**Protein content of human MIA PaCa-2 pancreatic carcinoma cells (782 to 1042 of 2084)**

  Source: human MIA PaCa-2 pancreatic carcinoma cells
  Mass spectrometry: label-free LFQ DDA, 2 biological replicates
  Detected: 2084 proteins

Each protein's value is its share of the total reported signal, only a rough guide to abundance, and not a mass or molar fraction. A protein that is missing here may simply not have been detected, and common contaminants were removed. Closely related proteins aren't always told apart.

| gene name | description | abundance (ppm) | found in |
| --- | --- | --- | --- |
| NOP56 | Nucleolar protein 56 | 150 | 2/2 |
| ACIN1 | Apoptotic chromatin condensation inducer in the nucleus | 150 | 2/2 |
| SCP2 | Sterol carrier protein 2 | 150 | 2/2 |
| ERP29 | Endoplasmic reticulum resident protein 29 | 150 | 2/2 |
| ESD | S-formylglutathione hydrolase | 150 | 2/2 |
| OPA1 | Dynamin-like GTPase OPA1, mitochondrial | 150 | 2/2 |
| CSNK2B | Casein kinase II subunit beta | 150 | 2/2 |
| SEPTIN11 | Septin-11 | 150 | 2/2 |
| XRN2 | 5'-3' exoribonuclease 2 | 150 | 2/2 |
| SGTA | Small glutamine-rich tetratricopeptide repeat-containing protein alpha | 150 | 2/2 |
| LRRC59 | Leucine-rich repeat-containing protein 59 | 150 | 2/2 |
| PSME3 | Proteasome activator complex subunit 3 | 150 | 2/2 |
| VPS29 | Vacuolar protein sorting-associated protein 29 | 150 | 2/2 |
| PSMD8 | 26S proteasome non-ATPase regulatory subunit 8 | 150 | 2/2 |
| API5 | Apoptosis inhibitor 5 | 150 | 2/2 |
| ATP5PB | ATP synthase peripheral stalk subunit b, mitochondrial | 150 | 2/2 |
| SARS1 | Serine--tRNA ligase, cytoplasmic | 150 | 2/2 |
| HADH | Hydroxyacyl-coenzyme A dehydrogenase, mitochondrial | 150 | 2/2 |
| NCBP1 | Nuclear cap-binding protein subunit 1 | 150 | 2/2 |
| CAVIN1 | Caveolae-associated protein 1 | 150 | 2/2 |
| SMC4 | Structural maintenance of chromosomes protein 4 | 150 | 2/2 |
| RTN4 | Reticulon-4 | 150 | 2/2 |
| NAXE | NAD(P)H-hydrate epimerase | 150 | 2/2 |
| DNPH1 | 5-hydroxymethyl-dUMP N-hydrolase | 150 | 2/2 |
| CAST | Calpastatin | 140 | 2/2 |
| MAT2B | Methionine adenosyltransferase 2 subunit beta | 140 | 2/2 |
| RAD50 | DNA repair protein RAD50 | 140 | 2/2 |
| RPL36AL/RPL36A | Ribosomal protein eL42-like | 140 | 1/2 |
| DENR | Density-regulated protein | 140 | 2/2 |
| SMC1A | Structural maintenance of chromosomes protein 1A | 140 | 2/2 |
| PSPH | Phosphoserine phosphatase | 140 | 2/2 |
| CSNK2A1/CSNK2A3 | Casein kinase II subunit alpha | 140 | 2/2 |
| DNAJC8 | DnaJ homolog subfamily C member 8 | 140 | 2/2 |
| GEMIN5 | Gem-associated protein 5 | 140 | 2/2 |
| TTLL12 | Tubulin--tyrosine ligase-like protein 12 | 140 | 2/2 |
| LMAN1 | Protein ERGIC-53 | 140 | 2/2 |
| SAE1 | SUMO-activating enzyme subunit 1 | 140 | 2/2 |
| RECQL | ATP-dependent DNA helicase Q1 | 140 | 2/2 |
| PFDN6 | Prefoldin subunit 6 | 140 | 2/2 |
| UBA2 | SUMO-activating enzyme subunit 2 | 140 | 2/2 |
| JPT2 | Jupiter microtubule associated homolog 2 | 140 | 2/2 |
| CAT | Catalase | 140 | 2/2 |
| PRPS2 | Ribose-phosphate pyrophosphokinase 2 | 140 | 2/2 |
| PDLIM7 | PDZ and LIM domain protein 7 | 140 | 2/2 |
| CHCHD3 | MICOS complex subunit MIC19 | 140 | 2/2 |
| ACAT2 | Acetyl-CoA acetyltransferase, cytosolic | 140 | 2/2 |
| PSPC1 | Paraspeckle component 1 | 140 | 2/2 |
| RAB6A | Ras-related protein Rab-6A | 140 | 2/2 |
| ATOX1 | Copper transport protein ATOX1 | 140 | 2/2 |
| DDX18 | ATP-dependent RNA helicase DDX18 | 140 | 2/2 |
| STAU1 | Double-stranded RNA-binding protein Staufen homolog 1 | 140 | 2/2 |
| NHERF1 | Na(+)/H(+) exchange regulatory cofactor NHE-RF1 | 140 | 2/2 |
| TIMM13 | Mitochondrial import inner membrane translocase subunit Tim13 | 140 | 2/2 |
| CFL2 | Cofilin-2 | 140 | 2/2 |
| SEC13 | Protein SEC13 homolog | 130 | 2/2 |
| BCAP31 | B-cell receptor-associated protein 31 | 130 | 2/2 |
| DNPEP | Aspartyl aminopeptidase | 130 | 2/2 |
| PXN | Paxillin | 130 | 2/2 |
| CBR3 | Carbonyl reductase [NADPH] 3 | 130 | 2/2 |
| DECR1 | 2,4-dienoyl-CoA reductase [(3E)-enoyl-CoA-producing], mitochondrial | 130 | 2/2 |
| PDCD6 | Programmed cell death protein 6 | 130 | 2/2 |
| CLTB | Clathrin light chain B | 130 | 2/2 |
| PDLIM1 | PDZ and LIM domain protein 1 | 130 | 2/2 |
| ENAH | Protein enabled homolog | 130 | 2/2 |
| SNRNP40 | U5 small nuclear ribonucleoprotein 40 kDa protein | 130 | 2/2 |
| HPCAL1 | Hippocalcin-like protein 1 | 130 | 2/2 |
| LMAN2 | Vesicular integral-membrane protein VIP36 | 130 | 2/2 |
| NAP1L4 | Nucleosome assembly protein 1-like 4 | 130 | 2/2 |
| DARS2 | Aspartate--tRNA ligase, mitochondrial | 130 | 2/2 |
| ACTL6A | Actin-like protein 6A | 130 | 2/2 |
| CPSF6 | Cleavage and polyadenylation specificity factor subunit 6 | 130 | 2/2 |
| CORO1B | Coronin-1B | 130 | 2/2 |
| AGPS | Alkyldihydroxyacetonephosphate synthase, peroxisomal | 130 | 2/2 |
| TPM2 | Tropomyosin beta chain | 130 | 2/2 |
| TXLNA | Alpha-taxilin | 130 | 2/2 |
| VAPA | Vesicle-associated membrane protein-associated protein A | 130 | 2/2 |
| FHL2 | Four and a half LIM domains protein 2 | 130 | 2/2 |
| RBM8A | RNA-binding protein 8A | 130 | 2/2 |
| PMPCB | Mitochondrial-processing peptidase subunit beta | 130 | 2/2 |
| DDOST | Dolichyl-diphosphooligosaccharide--protein glycosyltransferase 48 kDa subunit | 130 | 2/2 |
| PAFAH1B1 | Platelet-activating factor acetylhydrolase IB subunit beta | 130 | 2/2 |
| EIF3D | Eukaryotic translation initiation factor 3 subunit D | 120 | 2/2 |
| ARPC4 | Actin-related protein 2/3 complex subunit 4 | 120 | 1/2 |
| CSDE1 | Cold shock domain-containing protein E1 | 120 | 2/2 |
| SNRPA | U1 small nuclear ribonucleoprotein A | 120 | 2/2 |
| SNX3 | Sorting nexin-3 | 120 | 2/2 |
| UMPS | Uridine 5'-monophosphate synthase | 120 | 2/2 |
| TAF15 | TATA-binding protein-associated factor 2N | 120 | 2/2 |
| SPR | Sepiapterin reductase | 120 | 2/2 |
| KPNA2 | Importin subunit alpha-1 | 120 | 2/2 |
| SERPINB1 | Leukocyte elastase inhibitor | 120 | 2/2 |
| BZW2 | eIF5-mimic protein 1 | 120 | 2/2 |
| ACTR1A | Alpha-centractin | 120 | 2/2 |
| PUS7 | Pseudouridylate synthase 7 homolog | 120 | 2/2 |
| PPIF | Peptidyl-prolyl cis-trans isomerase F, mitochondrial | 120 | 2/2 |
| ALDH3A2 | Aldehyde dehydrogenase family 3 member A2 | 120 | 2/2 |
| GNB2 | Guanine nucleotide-binding protein G(I)/G(S)/G(T) subunit beta-2 | 120 | 2/2 |
| TXNDC12 | Thioredoxin domain-containing protein 12 | 120 | 2/2 |
| FAU | Ubiquitin-like FUBI-ribosomal protein eS30 fusion protein | 120 | 1/2 |
| EIF3M | Eukaryotic translation initiation factor 3 subunit M | 120 | 2/2 |
| RAB11B/RAB11A | Ras-related protein Rab-11B | 120 | 2/2 |
| ARPC5 | Actin-related protein 2/3 complex subunit 5 | 120 | 2/2 |
| CTSC | Dipeptidyl peptidase 1 | 120 | 2/2 |
| HNRNPH2 | Heterogeneous nuclear ribonucleoprotein H2 | 120 | 2/2 |
| AP1G1 | AP-1 complex subunit gamma-1 | 120 | 2/2 |
| MARCKSL1 | MARCKS-related protein | 120 | 2/2 |
| GDI1 | Rab GDP dissociation inhibitor alpha | 120 | 2/2 |
| TFG | Protein TFG | 120 | 2/2 |
| SNRPD1 | Small nuclear ribonucleoprotein Sm D1 | 120 | 1/2 |
| PPIL1 | Peptidyl-prolyl cis-trans isomerase-like 1 | 120 | 2/2 |
| TOMM70 | Mitochondrial import receptor subunit TOM70 | 120 | 2/2 |
| TIMM44 | Mitochondrial import inner membrane translocase subunit TIM44 | 120 | 2/2 |
| BRIX1 | Ribosome biogenesis protein BRX1 homolog | 120 | 2/2 |
| RAVER1 | Ribonucleoprotein PTB-binding 1 | 120 | 2/2 |
| PHF6 | PHD finger protein 6 | 120 | 2/2 |
| UBE2M | NEDD8-conjugating enzyme Ubc12 | 120 | 2/2 |
| DDX46 | Probable ATP-dependent RNA helicase DDX46 | 120 | 2/2 |
| ATP5PD | ATP synthase peripheral stalk subunit d, mitochondrial | 120 | 2/2 |
| DLAT | Dihydrolipoyllysine-residue acetyltransferase component of pyruvate dehydrogenase complex, mitochondrial | 120 | 2/2 |
| NDUFS1 | NADH-ubiquinone oxidoreductase 75 kDa subunit, mitochondrial | 110 | 2/2 |
| TOMM34 | Mitochondrial import receptor subunit TOM34 | 110 | 2/2 |
| GAA | Lysosomal alpha-glucosidase | 110 | 2/2 |
| PLIN2 | Perilipin-2 | 110 | 2/2 |
| MYDGF | Myeloid-derived growth factor | 110 | 2/2 |
| DYNLRB1/DYNLRB2 | Dynein light chain roadblock-type 1 | 110 | 2/2 |
| MAGOH | Protein mago nashi homolog | 110 | 2/2 |
| EIF4A2 | Eukaryotic initiation factor 4A-II | 110 | 2/2 |
| DYNC1LI2 | Cytoplasmic dynein 1 light intermediate chain 2 | 110 | 2/2 |
| PAFAH1B2 | Platelet-activating factor acetylhydrolase IB subunit alpha2 | 110 | 2/2 |
| HDAC1 | Histone deacetylase 1 | 110 | 2/2 |
| NOLC1 | Nucleolar and coiled-body phosphoprotein 1 | 110 | 2/2 |
| PDHA1 | Pyruvate dehydrogenase E1 component subunit alpha, somatic form, mitochondrial | 110 | 2/2 |
| UBA6 | Ubiquitin-like modifier-activating enzyme 6 | 110 | 2/2 |
| NIT2 | Omega-amidase NIT2 | 110 | 2/2 |
| PNPT1 | Polyribonucleotide nucleotidyltransferase 1, mitochondrial | 110 | 2/2 |
| ABHD14B | Putative protein-lysine deacylase ABHD14B | 110 | 2/2 |
| ATP6V1A | V-type proton ATPase catalytic subunit A | 110 | 2/2 |
| ZNF326 | DBIRD complex subunit ZNF326 | 110 | 2/2 |
| RAP1B/RAP1BL | Ras-related protein Rap-1b | 110 | 2/2 |
| THBS1 | Thrombospondin-1 | 110 | 2/2 |
| YBX3 | Y-box-binding protein 3 | 110 | 2/2 |
| PRKAR2A | cAMP-dependent protein kinase type II-alpha regulatory subunit | 110 | 2/2 |
| HMGB3 | High mobility group protein B3 | 110 | 2/2 |
| EHD1 | EH domain-containing protein 1 | 110 | 2/2 |
| ALDH1B1 | Aldehyde dehydrogenase X, mitochondrial | 110 | 2/2 |
| CSTB | Cystatin-B | 110 | 2/2 |
| EML4 | Echinoderm microtubule-associated protein-like 4 | 110 | 2/2 |
| SLC7A5 | Large neutral amino acids transporter small subunit 1 | 110 | 2/2 |
| PYCR2 | Pyrroline-5-carboxylate reductase 2 | 110 | 2/2 |
| NDUFAB1 | Acyl carrier protein, mitochondrial | 110 | 2/2 |
| RBM12 | RNA-binding protein 12 | 110 | 2/2 |
| TCERG1 | Transcription elongation regulator 1 | 110 | 2/2 |
| ATP5F1D | ATP synthase F(1) complex subunit delta, mitochondrial | 110 | 1/2 |
| PGAM5 | Serine/threonine-protein phosphatase PGAM5, mitochondrial | 110 | 2/2 |
| BTF3 | Transcription factor BTF3 | 110 | 1/2 |
| GPRC5A | Retinoic acid-induced protein 3 | 110 | 2/2 |
| BLVRA | Biliverdin reductase A | 110 | 2/2 |
| NDUFA8 | NADH dehydrogenase [ubiquinone] 1 alpha subcomplex subunit 8 | 110 | 2/2 |
| PPAT | Amidophosphoribosyltransferase | 110 | 2/2 |
| HCFC1 | Host cell factor 1 | 110 | 2/2 |
| UBE2K | Ubiquitin-conjugating enzyme E2 K | 110 | 2/2 |
| ADSS2 | Adenylosuccinate synthetase isozyme 2 | 110 | 2/2 |
| AK1 | Adenylate kinase isoenzyme 1 | 110 | 2/2 |
| CKAP4 | Cytoskeleton-associated protein 4 | 110 | 2/2 |
| SCFD1 | Sec1 family domain-containing protein 1 | 110 | 2/2 |
| CYFIP1 | Cytoplasmic FMR1-interacting protein 1 | 110 | 2/2 |
| CNPY2 | Protein canopy homolog 2 | 100 | 2/2 |
| PBDC1 | Protein PBDC1 | 100 | 2/2 |
| VPS4B | Vacuolar protein sorting-associated protein 4B | 100 | 2/2 |
| BID | BH3-interacting domain death agonist | 100 | 2/2 |
| IDH3A | Isocitrate dehydrogenase [NAD] subunit alpha, mitochondrial | 100 | 2/2 |
| CSRP1 | Cysteine and glycine-rich protein 1 | 100 | 2/2 |
| AKR7A2 | Aflatoxin B1 aldehyde reductase member 2 | 100 | 2/2 |
| CHD4 | Chromodomain-helicase-DNA-binding protein 4 | 100 | 2/2 |
| ATP5ME | ATP synthase F(0) complex subunit e, mitochondrial | 100 | 2/2 |
| CYCS | Cytochrome c | 100 | 2/2 |
| TBCD | Tubulin-specific chaperone D | 100 | 2/2 |
| BCLAF1 | Bcl-2-associated transcription factor 1 | 100 | 1/2 |
| SRSF5 | Serine/arginine-rich splicing factor 5 | 100 | 2/2 |
| NOP2 | 28S rRNA (cytosine(4447)-C(5))-methyltransferase | 100 | 2/2 |
| DDX19A | ATP-dependent RNA helicase DDX19A | 100 | 2/2 |
| WDR18 | WD repeat-containing protein 18 | 100 | 2/2 |
| EIF1 | Eukaryotic translation initiation factor 1 | 100 | 2/2 |
| SDHB | Succinate dehydrogenase [ubiquinone] iron-sulfur subunit, mitochondrial | 100 | 2/2 |
| UCHL3 | Ubiquitin carboxyl-terminal hydrolase isozyme L3 | 100 | 2/2 |
| AKR1A1 | Aldo-keto reductase family 1 member A1 | 100 | 2/2 |
| PABPN1/BCL2L2 | Polyadenylate-binding protein 2 | 100 | 2/2 |
| NMT1 | Glycylpeptide N-tetradecanoyltransferase 1 | 100 | 2/2 |
| IGF2BP2 | Insulin-like growth factor 2 mRNA-binding protein 2 | 100 | 2/2 |
| APMAP | Adipocyte plasma membrane-associated protein | 100 | 2/2 |
| HSDL2 | Hydroxysteroid dehydrogenase-like protein 2 | 100 | 1/2 |
| UCHL5 | Ubiquitin carboxyl-terminal hydrolase isozyme L5 | 100 | 2/2 |
| FEN1 | Flap endonuclease 1 | 100 | 2/2 |
| RBM4 | RNA-binding protein 4 | 100 | 2/2 |
| SMC3 | Structural maintenance of chromosomes protein 3 | 100 | 2/2 |
| FDXR | NADPH:adrenodoxin oxidoreductase, mitochondrial | 99 | 2/2 |
| TWF1 | Twinfilin-1 | 99 | 2/2 |
| ITPA | Inosine triphosphate pyrophosphatase | 99 | 2/2 |
| SH3GL1 | Endophilin-A2 | 98 | 2/2 |
| EIF4E | Eukaryotic translation initiation factor 4E | 98 | 2/2 |
| MSH2 | DNA mismatch repair protein Msh2 | 98 | 2/2 |
| HK1 | Hexokinase-1 | 98 | 2/2 |
| ZFR | Zinc finger RNA-binding protein | 98 | 2/2 |
| PRPF40A | Pre-mRNA-processing factor 40 homolog A | 98 | 2/2 |
| YARS2 | Tyrosine--tRNA ligase, mitochondrial | 97 | 2/2 |
| NIPSNAP1 | Protein NipSnap homolog 1 | 97 | 2/2 |
| GET3 | ATPase GET3 | 97 | 2/2 |
| STAM | Signal transducing adapter molecule 1 | 97 | 1/2 |
| SLC25A1 | Tricarboxylate transport protein, mitochondrial | 97 | 2/2 |
| SMU1 | WD40 repeat-containing protein SMU1 | 97 | 2/2 |
| GPS1 | COP9 signalosome complex subunit 1 | 96 | 2/2 |
| ECI2 | Enoyl-CoA delta isomerase 2 | 96 | 2/2 |
| NAA50 | N-alpha-acetyltransferase 50 | 96 | 2/2 |
| SNX2 | Sorting nexin-2 | 96 | 2/2 |
| DNAJB11 | DnaJ homolog subfamily B member 11 | 96 | 2/2 |
| AHCYL1 | S-adenosylhomocysteine hydrolase-like protein 1 | 96 | 2/2 |
| GNAI2 | Guanine nucleotide-binding protein G(i) subunit alpha-2 | 96 | 2/2 |
| AK4 | Adenylate kinase 4, mitochondrial | 96 | 2/2 |
| DDX42 | ATP-dependent RNA helicase DDX42 | 96 | 2/2 |
| ATP6V1B2 | V-type proton ATPase subunit B, brain isoform | 96 | 2/2 |
| COX5A | Cytochrome c oxidase subunit 5A, mitochondrial | 96 | 2/2 |
| SNRPG/SNRPGP15 | Small nuclear ribonucleoprotein G | 95 | 2/2 |
| FRY | Protein furry homolog | 95 | 1/2 |
| CTPS1 | CTP synthase 1 | 95 | 2/2 |
| PPIH | Peptidyl-prolyl cis-trans isomerase H | 95 | 2/2 |
| SRSF11 | Serine/arginine-rich splicing factor 11 | 95 | 2/2 |
| MCTS1 | Malignant T-cell-amplified sequence 1 | 95 | 2/2 |
| SRP72 | Signal recognition particle subunit SRP72 | 95 | 2/2 |
| FAM50A | Protein FAM50A | 94 | 2/2 |
| AIMP2 | Aminoacyl tRNA synthase complex-interacting multifunctional protein 2 | 94 | 2/2 |
| VBP1 | Prefoldin subunit 3 | 94 | 2/2 |
| GNE | Bifunctional UDP-N-acetylglucosamine 2-epimerase/N-acetylmannosamine kinase | 94 | 2/2 |
| SMCHD1 | Structural maintenance of chromosomes flexible hinge domain-containing protein 1 | 94 | 2/2 |
| PSMD14 | 26S proteasome non-ATPase regulatory subunit 14 | 94 | 2/2 |
| SF3B5 | Splicing factor 3B subunit 5 | 93 | 2/2 |
| IPO9 | Importin-9 | 93 | 2/2 |
| TOMM22 | Mitochondrial import receptor subunit TOM22 homolog | 93 | 2/2 |
| AFG3L2 | Mitochondrial inner membrane m-AAA protease component AFG3L2 | 93 | 2/2 |
| BCAT2 | Branched-chain-amino-acid aminotransferase, mitochondrial | 93 | 2/2 |
| CIAPIN1 | Anamorsin | 93 | 2/2 |
| GSTK1 | Glutathione S-transferase kappa 1 | 93 | 2/2 |
| DDX23 | Probable ATP-dependent RNA helicase DDX23 | 93 | 2/2 |
| ERO1A | ERO1-like protein alpha | 92 | 2/2 |
| NLN | Neurolysin, mitochondrial | 92 | 2/2 |
| ITGB1 | Integrin beta-1 | 92 | 2/2 |
| RTRAF | RNA transcription, translation and transport factor protein | 91 | 2/2 |
| MT-CO2 | Cytochrome c oxidase subunit 2 | 91 | 2/2 |
| ABCF2 | ATP-binding cassette sub-family F member 2 | 91 | 2/2 |
| GRHPR | Glyoxylate reductase/hydroxypyruvate reductase | 91 | 2/2 |
| HIBCH | 3-hydroxyisobutyryl-CoA hydrolase, mitochondrial | 91 | 2/2 |
| TMED9 | Transmembrane emp24 domain-containing protein 9 | 91 | 2/2 |
| AP2M1 | AP-2 complex subunit mu | 91 | 2/2 |
| CARM1 | Histone-arginine methyltransferase CARM1 | 91 | 2/2 |
| RAE1 | mRNA export factor RAE1 | 90 | 2/2 |
| NUP155 | Nuclear pore complex protein Nup155 | 90 | 2/2 |
| ZNF207 | BUB3-interacting and GLEBS motif-containing protein ZNF207 | 90 | 2/2 |
| CD9 | CD9 antigen | 90 | 1/2 |
| PTPA | Serine/threonine-protein phosphatase 2A activator | 90 | 2/2 |
| PSMD7 | 26S proteasome non-ATPase regulatory subunit 7 | 89 | 2/2 |
| UBE2Z | Ubiquitin-conjugating enzyme E2 Z | 89 | 2/2 |
| ETHE1 | Persulfide dioxygenase ETHE1, mitochondrial | 89 | 2/2 |